**At1g03210 Uncharacterized protein, Arabidopsis thaliana**

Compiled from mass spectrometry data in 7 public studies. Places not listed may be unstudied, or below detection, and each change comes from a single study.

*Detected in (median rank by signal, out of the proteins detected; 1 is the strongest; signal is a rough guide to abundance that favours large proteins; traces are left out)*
• seed  #3100 of 7800 (1 study)
• root  #3200 of 6200 (2 studies)
• seedling  #4200 of 6100 (1 study)

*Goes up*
• seeds of Arabidopsis thaliana accession Cvi-0 vs seeds of Arabidopsis thaliana accession Col-0 | Cvi-0 vs Col-0, imbibed seeds, monosomal fraction | 2.8× (n=3)
• whole Arabidopsis thaliana plants | var1-1 mutant vs wild type, under cold stress at 12 °C | quantified only in var1 cold (n=3)
• Arabidopsis thaliana Col-0 plants | nitrogen starvation vs control with nitrogen | 2× (n=4)
• Arabidopsis thaliana plants | carbon starvation vs control with carbon, in atg5 knockout | 1.6× (n=4)
• Arabidopsis thaliana plants | carbon starvation vs control with carbon, in atg7 knockout | 1.7× (n=4)

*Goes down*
• roots of 11-day-old Arabidopsis thaliana seedlings | 10 mM KNO3 vs 1 mM KNO3, in Col-0 wild type | 2.2× (n=4)
• seeds of Arabidopsis thaliana accession Col-0 | imbibed (48 h) vs after-ripened seeds, monosomal fraction | 3.6× (n=3)